# CARS2 cysteine--tRNA ligase, Sus scrofa

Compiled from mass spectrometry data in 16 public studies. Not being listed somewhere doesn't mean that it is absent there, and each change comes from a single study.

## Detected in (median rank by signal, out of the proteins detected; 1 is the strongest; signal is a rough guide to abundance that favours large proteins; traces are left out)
  ileal contents: rank 91 of 270 (1 study)
  granulosa cells: rank 700 of 3100 (1 study)
  oocytes: rank 540 of 1700 (1 study)
  kidney: rank 940 of 3300 (1 study)
  sperm: rank 1000 of 1700 (1 study)
  heart: rank 1600 of 2400 (1 study)
  pancreas: rank 2800 of 6500 (2 studies, 2100 to 3400)
  pancreatic ductal organoids: rank 3200 of 8300 (1 study)
  pituitary gland: rank 2800 of 6400 (1 study)
  anterior pituitary cells: rank 2800 of 6400 (1 study)
  caudate nucleus: rank 2700 of 5100 (1 study)
  heart left ventricle: rank 2300 of 3500 (1 study)
  proximal colon: rank 2300 of 3500 (1 study)
  longissimus dorsi muscle: rank 2800 of 5100 (1 study)
  cerebral cortex: rank 2700 of 4600 (1 study)
  liver: rank 3100 of 5600 (1 study)